**CASP8 (Uncharacterized protein), Gallus gallus**

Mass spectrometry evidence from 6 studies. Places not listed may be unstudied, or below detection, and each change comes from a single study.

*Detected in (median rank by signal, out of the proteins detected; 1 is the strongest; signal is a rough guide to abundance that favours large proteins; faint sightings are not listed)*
bursa of Fabricius (Gallus gallus with Reticuloendotheliosis virus); no. 1600 of 5600 (1 study)
midbrain; no. 2400 of 5800 (1 study)
DT40 cells; no. 2300 of 5100 (2 studies, 1800 to 2900)
chondrogenic micromass culture; no. 2600 of 5900 (1 study)
liver; no. 3400 of 5300 (1 study)

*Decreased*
chondrogenic micromass cultures from chicken embryonic limb bud chondroprogenitor cells; day 6 vs day 1 of chondrogenic culture: 2.7-fold (n=3)